Tubgcp6, Gamma-tubulin complex component 6 in Rattus norvegicus

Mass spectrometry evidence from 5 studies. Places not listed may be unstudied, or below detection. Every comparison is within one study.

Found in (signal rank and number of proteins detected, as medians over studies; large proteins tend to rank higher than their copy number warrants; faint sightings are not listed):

• left atrium — no. 3600 of 5600 (1 study)
• hippocampus — no. 5200 of 8900 (2 studies, 5000 to 5400)
• bone marrow mesenchymal stromal cells — no. 5100 of 7300 (1 study)
• INS-1E cells — no. 6200 of 10000 (1 study)